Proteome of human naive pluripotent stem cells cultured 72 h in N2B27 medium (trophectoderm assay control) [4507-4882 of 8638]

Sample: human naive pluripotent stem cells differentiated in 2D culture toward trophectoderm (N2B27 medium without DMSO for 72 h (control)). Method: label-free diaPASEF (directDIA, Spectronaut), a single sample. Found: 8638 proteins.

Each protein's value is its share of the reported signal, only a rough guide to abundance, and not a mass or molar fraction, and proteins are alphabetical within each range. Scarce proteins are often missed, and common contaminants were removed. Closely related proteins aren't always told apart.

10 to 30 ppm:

| Gene name | Accession | Protein name |
| --- | --- | --- |
| AAK1 | Q2M2I8 | AP2-associated protein kinase 1 |
| ABHD11 | Q8NFV4 | sn-1-specific diacylglycerol lipase ABHD11 |
| ABL2 | P42684 | Tyrosine-protein kinase ABL2 |
| ACADS | P16219 | Short-chain specific acyl-CoA dehydrogenase, mitochondrial |
| ACOT1 | Q86TX2 | Acyl-coenzyme A thioesterase 1 |
| ACOT4 | Q8N9L9 | Peroxisomal succinyl-coenzyme A thioesterase |
| ACP2 | P11117 | Lysosomal acid phosphatase |
| ACP5 | P13686 | Tartrate-resistant acid phosphatase type 5 |
| ACSL1 | P33121 | Long-chain-fatty-acid--CoA ligase 1 |
| ACVR1 | Q04771 | Activin receptor type-1 |
| AFF1 | P51825 | AF4/FMR2 family member 1 |
| AKT1 | P31749 | RAC-alpha serine/threonine-protein kinase |
| ALDH1L1 | O75891 | Cytosolic 10-formyltetrahydrofolate dehydrogenase |
| ALG9 | Q9H6U8 | Alpha-1,2-mannosyltransferase ALG9 |
| AMFR | Q9UKV5 | E3 ubiquitin-protein ligase AMFR |
| ARHGAP35 | Q9NRY4 | Rho GTPase-activating protein 35 |
| ARID4B | Q4LE39 | AT-rich interactive domain-containing protein 4B |
| ARMC9 | Q7Z3E5 | LisH domain-containing protein ARMC9 |
| ARMCX2 | Q7L311 | Armadillo repeat-containing X-linked protein 2 |
| ARMH3 | Q5T2E6 | Armadillo-like helical domain-containing protein 3 |
| ARRB2 | P32121 | Beta-arrestin-2 |
| AS3MT | Q9HBK9 | Arsenite methyltransferase |
| ASAP1 | Q9ULH1 | Arf-GAP with SH3 domain, ANK repeat and PH domain-containing protein 1 |
| ASDURF | L0R819 | ASNSD1 upstream open reading frame protein |
| ATF7 | P17544 | Cyclic AMP-dependent transcription factor ATF-7 |
| ATG2B | Q96BY7 | Autophagy-related protein 2 homolog B |
| ATM | Q13315 | Serine-protein kinase ATM |
| ATP5F1D | P30049 | ATP synthase F(1) complex subunit delta, mitochondrial |
| AUH | Q13825 | Methylglutaconyl-CoA hydratase, mitochondrial |
| B4GALT4 | O60513 | Beta-1,4-galactosyltransferase 4 |
| BABAM1 | Q9NWV8 | BRISC and BRCA1-A complex member 1 |
| BCS1L | Q9Y276 | Mitochondrial chaperone BCS1 |
| BET1L | Q9NYM9 | BET1-like protein |
| BICD1 | Q96G01 | Protein bicaudal D homolog 1 |
| BIRC5 | O15392 | Baculoviral IAP repeat-containing protein 5 |
| BLOC1S1 | P78537 | Biogenesis of lysosome-related organelles complex 1 subunit 1 |
| BRD9 | Q9H8M2 | Bromodomain-containing protein 9 |
| BRDT | Q58F21 | Bromodomain testis-specific protein |
| BTRC | Q9Y297 | F-box/WD repeat-containing protein 1A |
| C1orf174 | Q8IYL3 | UPF0688 protein C1orf174 |
| C3orf38 | Q5JPI3 | Uncharacterized protein C3orf38 |
| CALM1/CALM2/CALM3 | P0DP23 | Calmodulin-1 |
| CAMSAP3 | Q9P1Y5 | Calmodulin-regulated spectrin-associated protein 3 |
| CANT1 | Q8WVQ1 | Soluble calcium-activated nucleotidase 1 |
| CBX2 | Q14781 | Chromobox protein homolog 2 |
| CCDC186 | Q7Z3E2 | Coiled-coil domain-containing protein 186 |
| CCZ1B/CCZ1 | P86790 | Vacuolar fusion protein CCZ1 homolog B |
| CDC34 | P49427 | Ubiquitin-conjugating enzyme E2 R1 |
| CDCP1 | Q9H5V8 | CUB domain-containing protein 1 |
| CDK16 | Q00536 | Cyclin-dependent kinase 16 |
| CDK19 | Q9BWU1 | Cyclin-dependent kinase 19 |
| CENPA | P49450 | Histone H3-like centromeric protein A |
| CENPM | Q9NSP4 | Centromere protein M |
| CEP170B | Q9Y4F5 | Centrosomal protein of 170 kDa protein B |
| CEP76 | Q8TAP6 | Centrosomal protein of 76 kDa |
| CHAF1A | Q13111 | Chromatin assembly factor 1 subunit A |
| CHMP5 | Q9NZZ3 | Charged multivesicular body protein 5 |
| CIR1 | Q86X95 | Corepressor interacting with RBPJ 1 |
| CNNM3 | Q8NE01 | Metal transporter CNNM3 |
| CNOT11 | Q9UKZ1 | CCR4-NOT transcription complex subunit 11 |
| COG6 | Q9Y2V7 | Conserved oligomeric Golgi complex subunit 6 |
| COMMD4 | Q9H0A8 | COMM domain-containing protein 4 |
| COQ5 | Q5HYK3 | 2-methoxy-6-polyprenyl-1,4-benzoquinol methylase, mitochondrial |
| COQ8A | Q8NI60 | Atypical kinase COQ8A, mitochondrial |
| COX15 | Q7KZN9 | Heme A synthase COX15 |
| COX6B1 | P14854 | Cytochrome c oxidase subunit 6B1 |
| CTSV | O60911 | Cathepsin L2 |
| CTU1 | Q7Z7A3 | Cytoplasmic tRNA 2-thiolation protein 1 |
| DAPK3 | O43293 | Death-associated protein kinase 3 |
| DBI | P07108 | Acyl-CoA-binding protein |
| DCK | P27707 | Deoxycytidine kinase |
| DCP2 | Q8IU60 | m7GpppN-mRNA hydrolase |
| DDA1 | Q9BW61 | DET1- and DDB1-associated protein 1 |
| DEF6 | Q9H4E7 | Differentially expressed in FDCP 6 homolog |
| DENND4C | Q5VZ89 | DENN domain-containing protein 4C |
| DFFB | O76075 | DNA fragmentation factor subunit beta |
| DGKZ | Q13574 | Diacylglycerol kinase zeta |
| DNAJA4 | Q8WW22 | DnaJ homolog subfamily A member 4 |
| DNAJC21 | Q5F1R6 | DnaJ homolog subfamily C member 21 |
| DNASE2 | O00115 | Deoxyribonuclease-2-alpha |
| DND1 | Q8IYX4 | Dead end protein homolog 1 |
| DNTTIP1 | Q9H147 | Deoxynucleotidyltransferase terminal-interacting protein 1 |
| DVL1 | O14640 | Segment polarity protein dishevelled homolog DVL-1 |
| DYM | Q7RTS9 | Dymeclin |
| ECHDC3 | Q96DC8 | Enoyl-CoA hydratase domain-containing protein 3, mitochondrial |
| ECI2 | O75521 | Enoyl-CoA delta isomerase 2 |
| EEF1A2 | Q05639 | Elongation factor 1-alpha 2 |
| ELAVL4 | P26378 | ELAV-like protein 4 |
| ELF1 | P32519 | ETS-related transcription factor Elf-1 |
| ELMOD2 | Q8IZ81 | ELMO domain-containing protein 2 |
| ENDOD1 | O94919 | Endonuclease domain-containing 1 protein |
| ENGASE | Q8NFI3 | Cytosolic endo-beta-N-acetylglucosaminidase |
| EPHB4 | P54760 | Ephrin type-B receptor 4 |
| EPN3 | Q9H201 | Epsin-3 |
| ERLEC1 | Q96DZ1 | Endoplasmic reticulum lectin 1 |
| ERVK-5 | Q9HDB9 | Endogenous retrovirus group K member 5 Gag polyprotein |
| ETNK2 | Q9NVF9 | Ethanolamine kinase 2 |
| ETV1 | P50549 | ETS translocation variant 1 |
| FAM114A2 | Q9NRY5 | Protein FAM114A2 |
| FAM193A | P78312 | Protein FAM193A |
| FARS2 | O95363 | Phenylalanine--tRNA ligase, mitochondrial |
| FBXL15 | Q9H469 | F-box/LRR-repeat protein 15 |
| FBXL20 | Q96IG2 | F-box/LRR-repeat protein 20 |
| FECH | P22830 | Ferrochelatase, mitochondrial |
| FKBP10 | Q96AY3 | Peptidyl-prolyl cis-trans isomerase FKBP10 |
| FOXK2 | Q01167 | Forkhead box protein K2 |
| FRAS1 | Q86XX4 | Extracellular matrix organizing protein FRAS1 |
| FSAF1 | Q8NDD1 | 40S small subunit processome assembly factor 1 |
| FTL | P02792 | Ferritin light chain |
| FTO | Q9C0B1 | Alpha-ketoglutarate-dependent dioxygenase FTO |
| FUCA2 | Q9BTY2 | Plasma alpha-L-fucosidase |
| FZD5 | Q13467 | Frizzled-5 |
| GAB2 | Q9UQC2 | GRB2-associated-binding protein 2 |
| GAP43 | P17677 | Neuromodulin |
| GATB | O75879 | Glutamyl-tRNA(Gln) amidotransferase subunit B, mitochondrial |
| GCFC2 | P16383 | Intron Large complex component GCFC2 |
| GCHFR | P30047 | GTP cyclohydrolase 1 feedback regulatory protein |
| GGCX | P38435 | Vitamin K-dependent gamma-carboxylase |
| GMEB1 | Q9Y692 | Glucocorticoid modulatory element-binding protein 1 |
| GRAMD1A | Q96CP6 | Protein Aster-A |
| GRIPAP1 | Q4V328 | GRIP1-associated protein 1 |
| GSDMD | P57764 | Gasdermin-D |
| GSN | P06396 | Gelsolin |
| GSTM5 | P46439 | Glutathione S-transferase Mu 5 |
| GSTZ1 | O43708 | Maleylacetoacetate isomerase |
| HAUS2 | Q9NVX0 | HAUS augmin-like complex subunit 2 |
| HAUS6 | Q7Z4H7 | HAUS augmin-like complex subunit 6 |
| HDDC2 | Q7Z4H3 | 5'-deoxynucleotidase HDDC2 |
| HERC4 | Q5GLZ8 | Probable E3 ubiquitin-protein ligase HERC4 |
| HIRIP3 | Q9BW71 | HIRA-interacting protein 3 |
| HMGA2 | P52926 | High mobility group protein HMGI-C |
| HNF1B | P35680 | Hepatocyte nuclear factor 1-beta |
| HSF1 | Q00613 | Heat shock factor protein 1 |
| HSPA13 | P48723 | Heat shock 70 kDa protein 13 |
| HSPA1L | P34931 | Heat shock 70 kDa protein 1-like |
| HSPG2 | P98160 | Basement membrane-specific heparan sulfate proteoglycan core protein |
| IBA57 | Q5T440 | Iron-sulfur cluster assembly factor IBA57, mitochondrial |
| ICAM1 | P05362 | Intercellular adhesion molecule 1 |
| ID1 | P41134 | DNA-binding protein inhibitor ID-1 |
| IFRD1 | O00458 | Interferon-related developmental regulator 1 |
| IGBP1 | P78318 | Immunoglobulin-binding protein 1 |
| IGFBP2 | P18065 | Insulin-like growth factor-binding protein 2 |
| IGSF3 | O75054 | Immunoglobulin superfamily member 3 |
| INA | Q16352 | Alpha-internexin |
| INTS14 | Q96SY0 | Integrator complex subunit 14 |
| INTS8 | Q75QN2 | Integrator complex subunit 8 |
| ITCH | Q96J02 | E3 ubiquitin-protein ligase Itchy homolog |
| ITPR1 | Q14643 | Inositol 1,4,5-trisphosphate-gated calcium channel ITPR1 |
| ITPR3 | Q14573 | Inositol 1,4,5-trisphosphate-gated calcium channel ITPR3 |
| JUND | P17535 | Transcription factor JunD |
| KCTD15 | Q96SI1 | BTB/POZ domain-containing protein KCTD15 |
| KCTD5 | Q9NXV2 | BTB/POZ domain-containing protein KCTD5 |
| KDM4B | O94953 | Lysine-specific demethylase 4B |
| KDM5C | P41229 | Lysine-specific demethylase 5C |
| KIF27 | Q86VH2 | Kinesin-like protein KIF27 |
| KSR1 | Q8IVT5 | Kinase suppressor of Ras 1 |
| L3MBTL2 | Q969R5 | Lethal(3)malignant brain tumor-like protein 2 |
| LAPTM4B | Q86VI4 | Lysosomal-associated transmembrane protein 4B |
| LENG8 | Q96PV6 | Leukocyte receptor cluster member 8 |
| LGALS7 | P47929 | Galectin-7 |
| LIMD1 | Q9UGP4 | LIM domain-containing protein 1 |
| LOXL2 | Q9Y4K0 | Lysyl oxidase homolog 2 |
| LRP4 | O75096 | Low-density lipoprotein receptor-related protein 4 |
| LRRFIP1 | Q32MZ4 | Leucine-rich repeat flightless-interacting protein 1 |
| LSM1 | O15116 | U6 snRNA-associated Sm-like protein LSm1 |
| MACROD1 | Q9BQ69 | ADP-ribose glycohydrolase MACROD1 |
| MAP3K2 | Q9Y2U5 | Mitogen-activated protein kinase kinase kinase 2 |
| MAP3K7 | O43318 | Mitogen-activated protein kinase kinase kinase 7 |
| MAP7D3 | Q8IWC1 | MAP7 domain-containing protein 3 |
| MAPK9 | P45984 | Mitogen-activated protein kinase 9 |
| MB21D2 | Q8IYB1 | Nucleotidyltransferase MB21D2 |
| MED16 | Q9Y2X0 | Mediator of RNA polymerase II transcription subunit 16 |
| MED25 | Q71SY5 | Mediator of RNA polymerase II transcription subunit 25 |
| MED6 | O75586 | Mediator of RNA polymerase II transcription subunit 6 |
| METTL9 | Q9H1A3 | Protein-L-histidine N-pros-methyltransferase |
| MFSD10 | Q14728 | Major facilitator superfamily domain-containing protein 10 |
| MKKS | Q9HB66 | Alternative protein MKKS |
| MND1 | Q9BWT6 | Meiotic nuclear division protein 1 homolog |
| MPC1 | Q9Y5U8 | Mitochondrial pyruvate carrier 1 |
| MRM1 | Q6IN84 | rRNA methyltransferase 1, mitochondrial |
| MRM3 | Q9HC36 | rRNA methyltransferase 3, mitochondrial |
| MRPL12 | P52815 | Large ribosomal subunit protein bL12m |
| MRPL35 | Q9NZE8 | Large ribosomal subunit protein bL35m |
| MRPL55 | Q7Z7F7 | Large ribosomal subunit protein mL55 |
| MRPL57 | Q9BQC6 | Large ribosomal subunit protein mL63 |
| MTMR14 | Q8NCE2 | Phosphatidylinositol-3,5-bisphosphate 3-phosphatase MTMR14 |
| MTX3 | Q5HYI7 | Metaxin-3 |
| MYO5B | Q9ULV0 | Unconventional myosin-Vb |
| MYSM1 | Q5VVJ2 | Deubiquitinase MYSM1 |
| N4BP2 | Q86UW6 | NEDD4-binding protein 2 |
| N4BP3 | O15049 | NEDD4-binding protein 3 |
| NAA20 | P61599 | N-alpha-acetyltransferase 20 |
| NCDN | Q9UBB6 | Neurochondrin |
| NCOA3 | Q9Y6Q9 | Nuclear receptor coactivator 3 |
| NDUFA12 | Q9UI09 | NADH dehydrogenase [ubiquinone] 1 alpha subcomplex subunit 12 |
| NDUFA7 | O95182 | NADH dehydrogenase [ubiquinone] 1 alpha subcomplex subunit 7 |
| NDUFB1 | O75438 | NADH dehydrogenase [ubiquinone] 1 beta subcomplex subunit 1 |
| NDUFS6 | O75380 | NADH dehydrogenase [ubiquinone] iron-sulfur protein 6, mitochondrial |
| NDUFS8 | O00217 | NADH dehydrogenase [ubiquinone] iron-sulfur protein 8, mitochondrial |
| NEFH | P12036 | Neurofilament heavy polypeptide |
| NIBAN1 | Q9BZQ8 | Protein Niban 1 |
| NKAP | Q8N5F7 | NF-kappa-B-activating protein |
| NODAL | Q96S42 | Nodal homolog |
| NOL12 | Q9UGY1 | Nucleolar protein 12 |
| NOPCHAP1 | Q8N5I9 | NOP protein chaperone 1 |
| NQO2 | P16083 | Ribosyldihydronicotinamide dehydrogenase [quinone] |
| NRBF2 | Q96F24 | Nuclear receptor-binding factor 2 |
| NSL1 | Q96IY1 | Kinetochore-associated protein NSL1 homolog |
| NSRP1 | Q9H0G5 | Nuclear speckle splicing regulatory protein 1 |
| OIP5 | O43482 | Protein Mis18-beta |
| OSBPL5 | Q9H0X9 | Oxysterol-binding protein-related protein 5 |
| OTUD7B | Q6GQQ9 | OTU domain-containing protein 7B |
| PACSIN1 | Q9BY11 | Protein kinase C and casein kinase substrate in neurons protein 1 |
| PAN3 | Q58A45 | PAN2-PAN3 deadenylation complex subunit PAN3 |
| PANK2 | Q9BZ23 | Pantothenate kinase 2, mitochondrial |
| PARS2 | Q7L3T8 | Probable proline--tRNA ligase, mitochondrial |
| PBX1 | P40424 | Pre-B-cell leukemia transcription factor 1 |
| PCF11 | O94913 | Pre-mRNA cleavage complex 2 protein Pcf11 |
| PCGF6 | Q9BYE7 | Polycomb group RING finger protein 6 |
| PDE6D | O43924 | Retinal rod rhodopsin-sensitive cGMP 3',5'-cyclic phosphodiesterase subunit delta |
| PDK3 | Q15120 | [Pyruvate dehydrogenase (acetyl-transferring)] kinase isozyme 3, mitochondrial |
| PFDN1 | O60925 | Prefoldin subunit 1 |
| PFDN5 | Q99471 | Prefoldin subunit 5 |
| PHLDA1 | Q8WV24 | Pleckstrin homology-like domain family A member 1 |
| PIAS2 | O75928 | E3 SUMO-protein ligase PIAS2 |
| PIGU | Q9H490 | GPI-anchor transamidase component PIGU |
| PIR | O00625 | Pirin |
| PISD | Q9UG56 | Phosphatidylserine decarboxylase proenzyme, mitochondrial |
| PITPNC1 | Q9UKF7 | Cytoplasmic phosphatidylinositol transfer protein 1 |
| PJA1 | Q8NG27 | E3 ubiquitin-protein ligase Praja-1 |
| PLA2G15 | Q8NCC3 | Lysosomal phospholipase A and acyltransferase |
| PLEKHO2 | Q8TD55 | Pleckstrin homology domain-containing family O member 2 |
| PLPP1 | O14494 | Phospholipid phosphatase 1 |
| POC5 | Q8NA72 | Centrosomal protein POC5 |
| POGLUT3 | Q7Z4H8 | Protein O-glucosyltransferase 3 |
| PPOX | P50336 | Protoporphyrinogen oxidase |
| PPP1R11 | O60927 | E3 ubiquitin-protein ligase PPP1R11 |
| PPP4R3B | Q5MIZ7 | Serine/threonine-protein phosphatase 4 regulatory subunit 3B |
| PRELID1 | Q9Y255 | PRELI domain-containing protein 1, mitochondrial |
| PRKAB1 | Q9Y478 | 5'-AMP-activated protein kinase subunit beta-1 |
| PROM1 | O43490 | Prominin-1 |
| PROSER1 | Q86XN7 | Proline and serine-rich protein 1 |
| PTAR1 | Q7Z6K3 | Protein prenyltransferase alpha subunit repeat-containing protein 1 |
| PTCD1 | O75127 | Pentatricopeptide repeat-containing protein 1, mitochondrial |
| PTRHD1 | Q6GMV3 | Putative peptidyl-tRNA hydrolase PTRHD1 |
| PTTG1 | O95997 | Securin |
| PUDP | Q08623 | Pseudouridine-5'-phosphatase |
| PUS7L | Q9H0K6 | Pseudouridylate synthase PUS7L |
| RAB12 | Q6IQ22 | Ras-related protein Rab-12 |
| RAB3IL1 | Q8TBN0 | Guanine nucleotide exchange factor for Rab-3A |
| RABGAP1 | Q9Y3P9 | Rab GTPase-activating protein 1 |
| RABIF | P47224 | Guanine nucleotide exchange factor MSS4 |
| RAC3 | P60763 | Ras-related C3 botulinum toxin substrate 3 |
| RAD1 | O60671 | Cell cycle checkpoint protein RAD1 |
| RAD54B | Q9Y620 | DNA repair and recombination protein RAD54B |
| RALGAPA1 | Q6GYQ0 | Ral GTPase-activating protein subunit alpha-1 |
| RALGPS2 | Q86X27 | Ras-specific guanine nucleotide-releasing factor RalGPS2 |
| RAPGEF6 | Q8TEU7 | Rap guanine nucleotide exchange factor 6 |
| RARS2 | Q5T160 | Probable arginine--tRNA ligase, mitochondrial |
| RASSF7 | Q02833 | Ras association domain-containing protein 7 |
| RBMS2 | Q15434 | RNA-binding motif, single-stranded-interacting protein 2 |
| RBMXL2 | O75526 | RNA-binding motif protein, X-linked-like-2 |
| REEP4 | Q9H6H4 | Receptor expression-enhancing protein 4 |
| REEP6 | Q96HR9 | Receptor expression-enhancing protein 6 |
| REL | Q04864 | Proto-oncogene c-Rel |
| RELA | Q04206 | Transcription factor p65 |
| RELB | Q01201 | Transcription factor RelB |
| RHOB | P62745 | Rho-related GTP-binding protein RhoB |
| RIMKLB | Q9ULI2 | Beta-citrylglutamate synthase B |
| RING1 | Q06587 | E3 ubiquitin-protein ligase RING1 |
| RIPOR2 | Q9Y4F9 | Rho family-interacting cell polarization regulator 2 |
| RMDN3 | Q96TC7 | Regulator of microtubule dynamics protein 3 |
| RNASEH1 | O60930 | Ribonuclease H1 |
| RNF10 | Q8N5U6 | E3 ubiquitin-protein ligase RNF10 |
| RNF14 | Q9UBS8 | E3 ubiquitin-protein ligase RNF14 |
| RNF149 | Q8NC42 | E3 ubiquitin-protein ligase RNF149 |
| ROMO1 | P60602 | Reactive oxygen species modulator 1 |
| RPA3 | P35244 | Replication protein A 14 kDa subunit |
| RPTOR | Q8N122 | Regulatory-associated protein of mTOR |
| RTEL1 | Q9NZ71 | Regulator of telomere elongation helicase 1 |
| RUFY3 | Q7L099 | Protein RUFY3 |
| SAMD4B | Q5PRF9 | Protein Smaug homolog 2 |
| SAP30 | O75446 | Histone deacetylase complex subunit SAP30 |
| SCCPDH | Q8NBX0 | Saccharopine dehydrogenase-like oxidoreductase |
| SCML2 | Q9UQR0 | Sex comb on midleg-like protein 2 |
| SDHC | Q99643 | Succinate dehydrogenase cytochrome b560 subunit, mitochondrial |
| SFT2D2 | O95562 | Vesicle transport protein SFT2B |
| SH3BP1 | Q9Y3L3 | SH3 domain-binding protein 1 |
| SHCBP1 | Q8NEM2 | SHC SH2 domain-binding protein 1 |
| SIAH1 | Q8IUQ4 | E3 ubiquitin-protein ligase SIAH1 |
| SIK2 | Q9H0K1 | Serine/threonine-protein kinase SIK2 |
| SIRT5 | Q9NXA8 | NAD-dependent protein deacylase sirtuin-5, mitochondrial |
| SLC1A3 | P43003 | Excitatory amino acid transporter 1 |
| SLC25A17 | O43808 | Peroxisomal membrane protein PMP34 |
| SLC31A1 | O15431 | High affinity copper uptake protein 1 |
| SLC35A2 | P78381 | UDP-galactose translocator |
| SLC37A3 | Q8NCC5 | Sugar phosphate exchanger 3 |
| SLC37A4 | O43826 | Glucose-6-phosphate exchanger SLC37A4 |
| SLC4A2 | P04920 | Anion exchange protein 2 |
| SLC7A6OS | Q96CW6 | Probable RNA polymerase II nuclear localization protein SLC7A6OS |
| SMAP2 | Q8WU79 | Stromal membrane-associated protein 2 |
| SMG6 | Q86US8 | Telomerase-binding protein EST1A |
| SMG9 | Q9H0W8 | Nonsense-mediated mRNA decay factor SMG9 |
| SMIM20 | Q8N5G0 | Small integral membrane protein 20 |
| SNX30 | Q5VWJ9 | Sorting nexin-30 |
| SOX15 | O60248 | Transcription factor SOX-15 |
| SPAG1 | Q07617 | Sperm-associated antigen 1 |
| SPDL1 | Q96EA4 | Protein Spindly |
| STAM | Q92783 | Signal transducing adapter molecule 1 |
| STAMBP | O95630 | STAM-binding protein |
| STK35 | Q8TDR2 | Serine/threonine-protein kinase 35 |
| STX16 | O14662 | Syntaxin-16 |
| STXBP1 | P61764 | Syntaxin-binding protein 1 |
| SURF2 | Q15527 | Surfeit locus protein 2 |
| TADA3 | O75528 | Transcriptional adapter 3 |
| TAF2 | Q6P1X5 | Transcription initiation factor TFIID subunit 2 |
| TANGO6 | Q9C0B7 | Transport and Golgi organization protein 6 homolog |
| TAOK3 | Q9H2K8 | Serine/threonine-protein kinase TAO3 |
| TAX1BP1 | Q86VP1 | Tax1-binding protein 1 |
| TBC1D13 | Q9NVG8 | TBC1 domain family member 13 |
| TBC1D5 | Q92609 | TBC1 domain family member 5 |
| TBC1D9B | Q66K14 | TBC1 domain family member 9B |
| TBPL1 | P62380 | TATA box-binding protein-like 1 |
| TCEAL4 | Q96EI5 | Transcription elongation factor A protein-like 4 |
| TDRKH | Q9Y2W6 | Tudor and KH domain-containing protein |
| TEC | P42680 | Tyrosine-protein kinase Tec |
| THNSL1 | Q8IYQ7 | Threonine synthase-like 1 |
| TMBIM6 | P55061 | Bax inhibitor 1 |
| TMEM192 | Q8IY95 | Transmembrane protein 192 |
| TMEM230 | Q96A57 | Transmembrane protein 230 |
| TMEM9B | Q9NQ34 | Transmembrane protein 9B |
| TMT1A | Q9H8H3 | Thiol S-methyltransferase TMT1A |
| TOMM5 | Q8N4H5 | Mitochondrial import receptor subunit TOM5 homolog |
| TOP3A | Q13472 | DNA topoisomerase 3-alpha |
| TOR3A | Q9H497 | Torsin-3A |
| TP53I3 | Q53FA7 | Quinone oxidoreductase PIG3 |
| TRANK1 | O15050 | TPR and ankyrin repeat-containing protein 1 |
| TRIM22 | Q8IYM9 | E3 ubiquitin-protein ligase TRIM22 |
| TRIM56 | Q9BRZ2 | E3 ubiquitin-protein ligase TRIM56 |
| TRIM6 | Q9C030 | Tripartite motif-containing protein 6 |
| TRIP4 | Q15650 | Activating signal cointegrator 1 |
| TRPC4AP | Q8TEL6 | Short transient receptor potential channel 4-associated protein |
| TSPYL1 | Q9H0U9 | Testis-specific Y-encoded-like protein 1 |
| TTC5 | Q8N0Z6 | Tetratricopeptide repeat protein 5 |
| TTF1 | Q15361 | Transcription termination factor 1 |
| TTI2 | Q6NXR4 | TELO2-interacting protein 2 |
| TUBA4A | P68366 | Tubulin alpha-4A chain |
| TUBE1 | Q9UJT0 | Tubulin epsilon chain |
| TYW5 | A2RUC4 | tRNA wybutosine-synthesizing protein 5 |
| UBOX5 | O94941 | RING finger protein 37 |
| UBP1 | Q9NZI7 | Upstream-binding protein 1 |
| UNC13B | O14795 | Protein unc-13 homolog B |
| UNC5B | Q8IZJ1 | Netrin receptor UNC5B |
| USP13 | Q92995 | Ubiquitin carboxyl-terminal hydrolase 13 |
| USP25 | Q9UHP3 | Ubiquitin carboxyl-terminal hydrolase 25 |
| VCAN | P13611 | Versican core protein |
| VWA5A | O00534 | von Willebrand factor A domain-containing protein 5A |
| VWDE | Q8N2E2 | von Willebrand factor D and EGF domain-containing protein |
| WASH3P/WASH2P | C4AMC7 | Putative WAS protein family homolog 3 |
| WDR7 | Q9Y4E6 | WD repeat-containing protein 7 |
| WEE1 | P30291 | Wee1-like protein kinase |
| WFS1 | O76024 | Wolframin |
| WWC2 | Q6AWC2 | Protein WWC2 |
| XRN1 | Q8IZH2 | 5'-3' exoribonuclease 1 |
| YIPF4 | Q9BSR8 | Protein YIPF4 |
| ZBED1 | O96006 | E3 SUMO-protein ligase ZBED1 |
| ZCCHC4 | Q9H5U6 | rRNA N(6)-adenosine-methyltransferase ZCCHC4 |
| ZFP36L1 | Q07352 | mRNA decay activator protein ZFP36L1 |
| ZFP57 | Q9NU63 | Zinc finger protein 57 homolog |
| ZNF124 | Q15973 | Zinc finger protein 124 |
| ZNF451 | Q9Y4E5 | E3 SUMO-protein ligase ZNF451 |
| ZNF486 | Q96H40 | Zinc finger protein 486 |
| ZNF609 | O15014 | Zinc finger protein 609 |
| ZNF724 | A8MTY0 | Zinc finger protein 724 |
| ZNG1A | Q9BRT8 | Zinc-regulated GTPase metalloprotein activator 1A |
| ZYG11B | Q9C0D3 | Protein zyg-11 homolog B |